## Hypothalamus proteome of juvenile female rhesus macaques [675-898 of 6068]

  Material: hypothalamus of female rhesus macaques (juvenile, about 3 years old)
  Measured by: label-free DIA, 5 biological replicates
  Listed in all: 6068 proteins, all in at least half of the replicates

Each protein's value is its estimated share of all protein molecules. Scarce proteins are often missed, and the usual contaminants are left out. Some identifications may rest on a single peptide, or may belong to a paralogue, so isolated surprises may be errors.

675. GPR37L1 Endothelin B receptor-like protein 2 [F6TEF3]	0.014%
676. TPT1 Translationally-controlled tumor protein [A0A1D5R125]	0.014%
677. FLOT1 Flotillin [G7MRG3]	0.014%
678. ND5 NADH-ubiquinone oxidoreductase chain 5 [A0A088CFX4]	0.014%
679. PPA1 Inorganic pyrophosphatase [H9EP38]	0.014%
680. DECR1 2,4-dienoyl-CoA reductase [(3E)-enoyl-CoA-producing], mitochondrial [A0A1D5RBX4]	0.014%
681. NDUFA5 NADH dehydrogenase [ubiquinone] 1 alpha subcomplex subunit 5 [H9F3K3]	0.014%
682. ECI1 Enoyl-CoA delta isomerase 1, mitochondrial [F6QGV0]	0.014%
683. EGK_13264 Carbonyl reductase (NADPH) [G7MMT6]	0.014%
684. F7G304	0.014%
685. A0A1D5QEL7	0.014%
686. TOMM70 Mitochondrial import receptor subunit TOM70 [F7GGN2]	0.014%
687. PAK1 non-specific serine/threonine protein kinase [H9EM79]	0.014%
688. ARL6IP5 PRA1 family protein [F7FCU0]	0.014%
689. PTMS Parathymosin [A0A1D5R9J3]	0.014%
690. PITPNA Phosphatidylinositol transfer protein alpha isoform [H9FVV5]	0.014%
691. ATL1 Atlastin-1 [F6X4P5]	0.013%
692. SLC6A1 Transporter [F6WVM8]	0.013%
693. CIAO1 Probable cytosolic iron-sulfur protein assembly protein CIAO1 [F6SGP0]	0.013%
694. EGK_09812 Basigin [G7NKX1]	0.013%
695. SDHB Succinate dehydrogenase [ubiquinone] iron-sulfur subunit, mitochondrial [A0A1D5QLV3]	0.013%
696. GABARAPL2 Gamma-aminobutyric acid receptor-associated protein-like 2 [F6W1M5]	0.013%
697. F6W3T4	0.013%
698. HDHD2 Haloacid dehalogenase-like hydrolase domain-containing protein 2 [H9EV26]	0.013%
699. APMAP Adipocyte plasma membrane-associated protein [G7N355]	0.013%
700. F6WPP9	0.013%
701. A0A1D5R506	0.013%
702. EGK_10814 Calx-beta domain-containing protein [G7NNM8]	0.013%
703. CDC37 Hsp90 co-chaperone Cdc37 [A0A1D5RA77]	0.013%
704. NCKAP1 Nck-associated protein 1 [F7BW72]	0.013%
705. A0A1D5Q3F3	0.013%
706. APOA1 Apolipoprotein A-I [F7FQM7]	0.013%
707. PDCD6IP Programmed cell death 6-interacting protein [H9Z3W8]	0.013%
708. SLC44A1 Choline transporter-like protein [A0A1D5QUP5]	0.013%
709. MARC2 Mitochondrial amidoxime reducing component 2 [F6SCU0]	0.013%
710. PIN1 Peptidyl-prolyl cis-trans isomerase [I2CYP4]	0.013%
711. FXYD6 FXYD domain-containing ion transport regulator [I0FSP6]	0.013%
712. MYO5A Unconventional myosin-Va [A0A1D5Q1J3]	0.013%
713. REEP5 Receptor expression-enhancing protein [F6VJ89]	0.013%
714. PRRT2 Proline rich transmembrane protein 2 [F6YBL7]	0.013%
715. NAPA Alpha-soluble NSF attachment protein [F6Z997]	0.013%
716. DNAJC5 DnaJ homolog subfamily C member 5 [F7F948]	0.013%
717. NDUFB8 NADH dehydrogenase [ubiquinone] 1 beta subcomplex subunit 8, mitochondrial [F7H444]	0.013%
718. CEP290 Centrosomal protein of 290 kDa [H9F7I4]	0.013%
719. PEA15 Astrocytic phosphoprotein PEA-15 [G7ME67]	0.013%
720. HACD3 Very-long-chain (3R)-3-hydroxyacyl-CoA dehydratase [G7MXU9]	0.013%
721. CST3 Cystatin-C [O19092]	0.013%
722. CLU Clusterin [F6S885]	0.013%
723. FASN Fatty acid synthase [F6PYE7]	0.013%
724. GPX4 Glutathione peroxidase [A0A1D5Q3A0]	0.013%
725. A0A1D5RDY2	0.013%
726. NCAM2 Neural cell adhesion molecule 2 [A0A1D5QQE5]	0.013%
727. ACTR2 Actin-related protein 2 [F7BAD3]	0.013%
728. EGK_20210 Enoyl-CoA hydratase, mitochondrial [G7N1G5]	0.013%
729. PRKAR2B Protein kinase cAMP-dependent type II regulatory subunit beta [F6Q503]	0.013%
730. GPD2 Glycerol-3-phosphate dehydrogenase [A0A1D5RJ98]	0.012%
731. SH3GLB2 Endophilin-B2 [F7HSI0]	0.012%
732. MSN Moesin [F6RKW0]	0.012%
733. AARS Alanine--tRNA ligase [G7NR10]	0.012%
734. UGP2 UTP--glucose-1-phosphate uridylyltransferase [A0A1D5QVG3]	0.012%
735. OPA1 Dynamin-like GTPase OPA1, mitochondrial [A0A1D5QJA5]	0.012%
736. GNG3 Guanine nucleotide-binding protein subunit gamma [G7NCS9]	0.012%
737. NDUFB5 NADH dehydrogenase [ubiquinone] 1 beta subcomplex subunit 5, mitochondrial [F6ZQ85]	0.012%
738. F6PV18	0.012%
739. KPNB1 Importin subunit beta-1 [H9EP23]	0.012%
740. SNTA1 Alpha-1-syntrophin [I2CXI7]	0.012%
741. EGK_06285 Mitochondrial carrier homolog 2 [G7NDF0]	0.012%
742. NECAP1 Adaptin ear-binding coat-associated protein 1 [F7DZS2]	0.012%
743. MLH3 MutL homolog 3 [F7H1T6]	0.012%
744. MYL12A Myosin light chain 12B [F6RFU8]	0.012%
745. SH3GL3 SH3 domain containing GRB2 like 3, endophilin A3 [F7GFI7]	0.012%
746. A0A1D5QST3	0.012%
747. SLC44A2 Choline transporter-like protein [F6RT54]	0.012%
748. FAU FAU ubiquitin like and ribosomal protein S30 fusion [F6ZWF5]	0.012%
749. DCXR L-xylulose reductase [H9EWZ4]	0.012%
750. PRKCG Protein kinase C [F7H3B3]	0.012%
751. PRPS2 Ribose-phosphate pyrophosphokinase 2 [H9EPZ0]	0.012%
752. ARL3 ARF like GTPase 3 [A0A1D5R3I5]	0.012%
753. ERP29 Endoplasmic reticulum resident protein 29 [F6QVU7]	0.012%
754. ACOT13 Acyl-coenzyme A thioesterase 13 [F6PMY5]	0.012%
755. LY6H Lymphocyte antigen 6H [A0A1D5RE30]	0.012%
756. LANCL2 LanC-like protein 2 [F6Q9A7]	0.012%
757. AKR1D1 Aldo-keto reductase family 1 member D1 [A0A1D5RJH1]	0.012%
758. EGK_12095 Serotransferrin [G7MJR4]	0.012%
759. A0A1D5R7T7	0.012%
760. DCTN1 Dynactin subunit 1 [A0A1D5R4E5]	0.012%
761. A0A1D5Q4F5	0.012%
762. EGK_05014 Low molecular weight phosphotyrosine protein phosphatase [G7NB71]	0.012%
763. CORO1A Coronin [G7NQK0]	0.012%
764. CPLX2 Complexin-2 [H9EPA2]	0.012%
765. EGK_03116 NADH-cytochrome b5 reductase [G7N440]	0.012%
766. RALA small monomeric GTPase [F7GPM1]	0.012%
767. VMA21 Vacuolar ATPase assembly integral membrane protein VMA21 [F7FG76]	0.012%
768. CRIP2 Cysteine-rich protein 2 [H9FQ52]	0.011%
769. HNRNPDL Heterogeneous nuclear ribonucleoprotein D-like [H9ESS0]	0.011%
770. FKBP2 peptidylprolyl isomerase [A0A1D5QSN2]	0.011%
771. PGD 6-phosphogluconate dehydrogenase, decarboxylating [H9FVT4]	0.011%
772. KIF5C Kinesin-like protein [F7H648]	0.011%
773. F6STY8	0.011%
774. PHYHIP Phytanoyl-CoA hydroxylase-interacting protein [F7HAA3]	0.011%
775. RPS3 Small ribosomal subunit protein uS3 [F7A782]	0.011%
776. GRB2 Growth factor receptor-bound protein 2 [G7NGP6]	0.011%
777. COX7C Cytochrome c oxidase subunit 7C, mitochondrial [A0A1D5QG74]	0.011%
778. A0A1D5Q473	0.011%
779. SYPL1 Synaptophysin like 1 [F7B9I1]	0.011%
780. MAP4 Microtubule-associated protein [I0FRR1]	0.011%
781. HSPA12B Heat shock protein family A (Hsp70) member 12B [F7HNZ6]	0.011%
782. ALDH7A1 Alpha-aminoadipic semialdehyde dehydrogenase [H9FV16]	0.011%
783. PAFAH1B2 Platelet-activating factor acetylhydrolase IB subunit alpha2 [F6WXP0]	0.011%
784. F7GNS6	0.011%
785. LOC715954 Ig-like domain-containing protein [A0A1D5RDA7]	0.011%
786. SELENBP1 Methanethiol oxidase [H9FCH1]	0.011%
787. FABP7 Fatty acid binding protein 7 [F6TB55]	0.011%
788. UBE2M NEDD8-conjugating enzyme UBC12 [F6Z6D4]	0.011%
789. CHGB Secretogranin-1 [F6RXB4]	0.011%
790. HPCAL1 Hippocalcin-like protein 1 [F6ZAW8]	0.011%
791. DDX1 ATP-dependent RNA helicase [A0A1D5R5R5]	0.011%
792. GNL1 Guanine nucleotide-binding protein-like 1 [G7MRF1]	0.011%
793. SCCPDH Saccharopine dehydrogenase-like oxidoreductase [H9ERF4]	0.011%
794. C1QC Complement C1q C chain [F7HEL0]	0.011%
795. F6TVL9	0.011%
796. PLPP3 Phospholipid phosphatase 3 [F6WFB2]	0.011%
797. NUTF2 Nuclear transport factor 2 [H9EQR2]	0.011%
798. FH Fumarate hydratase, mitochondrial [F6VWV9]	0.011%
799. NEGR1 Neuronal growth regulator 1 [F7HQB1]	0.011%
800. SFPQ Splicing factor proline and glutamine rich [F6SSM0]	0.011%
801. A0A1D5QMI0	0.011%
802. F6ZLR4	0.011%
803. EGK_19207 NudC domain-containing protein 1 [G7MZY7]	0.011%
804. KIF2A Kinesin-like protein [F6X5C6]	0.011%
805. HINT1 Histidine triad nucleotide-binding protein 1 [F6R248]	0.011%
806. SH3GL2 SH3 domain containing GRB2 like 2, endophilin A1 [A0A1D5QW13]	0.011%
807. NRCAM Neuronal cell adhesion molecule [F7HMF3]	0.011%
808. COMT Catechol O-methyltransferase [F6QFW9]	0.011%
809. EGK_14778 Small ribosomal subunit protein uS13 [G7MRP7]	0.011%
810. CACNA2D1 Voltage-dependent calcium channel subunit alpha-2/delta-1 [H9F8U9]	0.011%
811. PGRMC2 Membrane-associated progesterone receptor component 2 [H9F5N4]	0.011%
812. EGK_07550 phosphoglycerate mutase (2,3-diphosphoglycerate-dependent) [G7NFB7]	0.011%
813. DNAJC6 Auxilin [F6Y139]	0.011%
814. ABHD10 Palmitoyl-protein thioesterase ABHD10, mitochondrial [H9F4F9]	0.011%
815. FIS1 Claudin [F7CD22]	0.011%
816. DDX17 RNA helicase [F6R2W4]	0.011%
817. TIMM9 Mitochondrial import inner membrane translocase subunit [F6VUA9]	0.011%
818. A0A1D5Q3F5	0.011%
819. ARF5 ADP-ribosylation factor [H9ENQ3]	0.011%
820. MYH11 Myosin-11 [A0A1D5R6W0]	0.011%
821. CFAP410 Cilia- and flagella-associated protein 410 [F6X3Q2]	0.011%
822. CHMP4B Charged multivesicular body protein 4B [H9FPW6]	0.011%
823. GPD1L Glycerol-3-phosphate dehydrogenase [NAD(+)] [H9ET42]	0.011%
824. RPS28 Small ribosomal subunit protein eS28 [F7AA98]	0.011%
825. EGK_07003 Alpha-tectorin [G7NCL9]	0.01%
826. MTHFD1 C-1-tetrahydrofolate synthase, cytoplasmic [A0A1D5QF17]	0.01%
827. ALCAM CD166 antigen [F7E9U2]	0.01%
828. ME3 Malic enzyme [H9FP20]	0.01%
829. IVD Isovaleryl-CoA dehydrogenase, mitochondrial [A0A1D5QP50]	0.01%
830. SEPTIN9 Septin 9 [G7NGZ3]	0.01%
831. A0A1D5RIK8	0.01%
832. NASP Nuclear autoantigenic sperm protein [F7F508]	0.01%
833. EIF4A2 RNA helicase [H9F8B7]	0.01%
834. F7ESL0	0.01%
835. A0A1D5R005	0.01%
836. NDUFV2 NADH dehydrogenase [ubiquinone] flavoprotein 2, mitochondrial [F7HLZ3]	0.01%
837. F7HGE0	0.01%
838. ACAT2 Acetyl-CoA acetyltransferase 2 [F6TAZ6]	0.01%
839. A0A1D5RKT6	0.01%
840. RAB21 Ras-related protein Rab-21 [A0A1D5QIE2]	0.01%
841. PIKFYVE 1-phosphatidylinositol 3-phosphate 5-kinase [G7N8S8]	0.01%
842. RALB small monomeric GTPase [A0A1D5R129]	0.01%
843. TTYH1 Protein tweety homolog [F7H3G4]	0.01%
844. GARS1 Glycine--tRNA ligase [H9FSS9]	0.01%
845. AKAP12 A-kinase anchoring protein 12 [F7FKM0]	0.01%
846. DTD1 D-aminoacyl-tRNA deacylase [F6SFP9]	0.01%
847. SERPINA1 Alpha-1-antitrypsin [F6SEN6]	0.01%
848. HOMER2 Homer scaffold protein 2 [A0A1D5RL65]	0.01%
849. DCTN3 Dynactin subunit 3 [F7HC42]	0.01%
850. A0A1D5QD87	0.01%
851. EGK_12173 Dynein light intermediate chain [G7MK02]	0.01%
852. PGLS 6-phosphogluconolactonase [H9FSJ0]	0.01%
853. A0A1D5Q0H4	0.01%
854. AGTPBP1 Cytosolic carboxypeptidase 1 [A0A1D5QCQ5]	0.01%
855. GLRX Glutaredoxin-1 [F7GJV9]	0.01%
856. F6SHW5	0.01%
857. DARS1 Aspartate--tRNA ligase, cytoplasmic [G7NB00]	0.0099%
858. CTNNB1 Catenin beta-1 [F7GNE4]	0.0099%
859. LOC106996346 Small ribosomal subunit protein uS2 [F6U6B5]	0.0099%
860. F7E891	0.0099%
861. ATP6V1D V-type proton ATPase subunit D [F7EFE2]	0.0099%
862. CPE Carboxypeptidase E [F7FE30]	0.0098%
863. PTPN4 Tyrosine-protein phosphatase non-receptor type [F6WK37]	0.0098%
864. F6T0E0	0.0098%
865. PRPS1 Ribose-phosphate pyrophosphokinase 1 [H9FX80]	0.0098%
866. PC Pyruvate carboxylase [F6SC45]	0.0098%
867. RHOG Rho-related GTP-binding protein RhoG [F6ZFI9]	0.0098%
868. SLC1A4 Amino acid transporter [H9ERN0]	0.0097%
869. LIN7C Protein lin-7 homolog [F7DL15]	0.0097%
870. H9ERY2	0.0097%
871. CTBP1 C-terminal-binding protein 1 [A0A1D5RJE7]	0.0097%
872. RPS4X 40S ribosomal protein S4 [F7FG14]	0.0097%
873. A0A1D5QD84	0.0096%
874. SCAMP1 Secretory carrier-associated membrane protein [F7G220]	0.0096%
875. RBM41 RNA-binding protein 41 [F7EJP9]	0.0096%
876. HCK Tyrosine-protein kinase [F7H8A7]	0.0096%
877. G7MS39	0.0096%
878. F6RVK6	0.0095%
879. ACTR3B Actin related protein 3B [F7H2T8]	0.0095%
880. MAT2A S-adenosylmethionine synthase [H9FUH5]	0.0095%
881. BLVRA Biliverdin reductase A [F7H4J1]	0.0095%
882. G7MTQ3	0.0095%
883. EGK_09507 AFG3-like protein 2 [G7NK86]	0.0095%
884. A0A1D5QX16	0.0095%
885. UBE2D2 E2 ubiquitin-conjugating enzyme [F7BEK3]	0.0095%
886. I2CTI4	0.0095%
887. HSPA1L Heat shock 70 kDa protein 1-like [F7CZ86]	0.0094%
888. PSMB4 Proteasome subunit beta [F7H4P3]	0.0094%
889. DNAJA2 DnaJ homolog subfamily A member 2 [G7NP88]	0.0094%
890. A0A1D5R5M1	0.0094%
891. NHERF1 Na(+)/H(+) exchange regulatory cofactor NHE-RF1 [F6TPX1]	0.0094%
892. ARPC5L Actin-related protein 2/3 complex subunit 5 [H9G0A9]	0.0094%
893. UBE2K Ubiquitin-conjugating enzyme E2 K [F6UEX6]	0.0094%
894. SORD Sorbitol dehydrogenase [F6XVN0]	0.0093%
895. F6X8A9	0.0093%
896. PRPSAP2 Phosphoribosyl pyrophosphate synthase-associated protein 2 [G8F168]	0.0093%
897. A0A1D5RFB1	0.0093%
898. CYRIB CYFIP related Rac1 interactor B [F6YP94]	0.0093%